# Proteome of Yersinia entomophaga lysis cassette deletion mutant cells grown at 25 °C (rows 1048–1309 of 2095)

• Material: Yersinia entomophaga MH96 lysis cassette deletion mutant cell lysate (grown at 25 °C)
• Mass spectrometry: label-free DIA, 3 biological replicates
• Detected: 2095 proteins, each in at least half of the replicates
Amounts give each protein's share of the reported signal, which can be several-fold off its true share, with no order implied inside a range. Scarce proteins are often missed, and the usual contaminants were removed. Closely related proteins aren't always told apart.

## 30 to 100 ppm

• argB
• argH
• asnA
• bioH
• cdh
• chiP
• cls
• cmoA
• coaA
• coaBC
• cpoB
• cvrA
• cysC
• cysM
• cysN
• dapE
• dcuC
• dedD
• djlA
• dld
• dsdA
• dusA
• dxs
• epmA
• fabR
• fadH
• fis
• folB
• folE
• ftsN
• ftsQ
• ftsX
• gapA
• ghrB
• gidB
• glgA
• glnQ
• hemF
• hflX
• hisB
• hisC
• hisD
• hisH
• hutI
• hutU
• iscA
• ispH
• kdpA
• kduI
• lapA
• lapB
• lpxT
• mazG
• mdoH
• menF
• mepA
• metN
• mfd
• miaB
• mltA
• mltG
• mnmG
• moaC
• mtfA
• mtnB
• mtnD
• mukF
• murB
• murD
• nanK
• nanT
• nhaA
• nudC
• nudJ
• oppD
• pagP
• pcp
• pdhR
• pdxH
• pflA
• pgaB
• PL78_00035
• PL78_00340
• PL78_00440
• PL78_00540
• PL78_00640
• PL78_00725
• PL78_00750
• PL78_00785
• PL78_00820
• PL78_00905
• PL78_00940
• PL78_00980
• PL78_01060
• PL78_01260
• PL78_01475
• PL78_01930
• PL78_02005
• PL78_02030
• PL78_02065
• PL78_02070
• PL78_02275
• PL78_02415
• PL78_02555
• PL78_02815
• PL78_02845
• PL78_02970
• PL78_03075
• PL78_03145
• PL78_03175
• PL78_03205
• PL78_04155
• PL78_04350
• PL78_04485
• PL78_04535
• PL78_04575
• PL78_04630
• PL78_04755
• PL78_04835
• PL78_04895
• PL78_04910
• PL78_05145
• PL78_05160
• PL78_05270
• PL78_05340
• PL78_05370
• PL78_05410
• PL78_05660
• PL78_05980
• PL78_05985
• PL78_05995
• PL78_06030
• PL78_06470
• PL78_07025
• PL78_07280
• PL78_07310
• PL78_07325
• PL78_07350
• PL78_07480
• PL78_07515
• PL78_07700
• PL78_07950
• PL78_08100
• PL78_08350
• PL78_08385
• PL78_08535
• PL78_08615
• PL78_08730
• PL78_08870
• PL78_09085
• PL78_09210
• PL78_09420
• PL78_09510
• PL78_09625
• PL78_09660
• PL78_10145
• PL78_10195
• PL78_10340
• PL78_10405
• PL78_10470
• PL78_10710
• PL78_10940
• PL78_10960
• PL78_10995
• PL78_11420
• PL78_11470
• PL78_11480
• PL78_11585
• PL78_11840
• PL78_11845
• PL78_12305
• PL78_12370
• PL78_12510
• PL78_12610
• PL78_12715
• PL78_12850
• PL78_12890
• PL78_12925
• PL78_13005
• PL78_13040
• PL78_13125
• PL78_13135
• PL78_13305
• PL78_13335
• PL78_13340
• PL78_13420
• PL78_13425
• PL78_13490
• PL78_13555
• PL78_13745
• PL78_14040
• PL78_14080
• PL78_14400
• PL78_14755
• PL78_14875
• PL78_14920
• PL78_15135
• PL78_15140
• PL78_15490
• PL78_15585
• PL78_15625
• PL78_15630
• PL78_15685
• PL78_15785
• PL78_15845
• PL78_15930
• PL78_16105
• PL78_16205
• PL78_16350
• PL78_16505
• PL78_16540
• PL78_16625
• PL78_16635
• PL78_16705
• PL78_16960
• PL78_17155
• PL78_17230
• PL78_17270
• PL78_17345
• PL78_17455
• PL78_17545
• PL78_17780
• PL78_17810
• PL78_17835
• PL78_18040
• PL78_18560
• PL78_18585
• PL78_19050
• poxB
• ppk
• prmA
• psd
• pssA
• purL
• purM
• pyrE
• queF
• ribD
• rlmG
• rlmM
• rsmB
• rsmI
• ruvA
• secE
• selD
• serB
• slmA
• sseA
• tatA
• tbpA
• thiL
• tolR
• tppB
• trmB
• tsaC
• ttcA
• ubiD
• ubiF
• ulaD
• uppS
• wecE
• zapA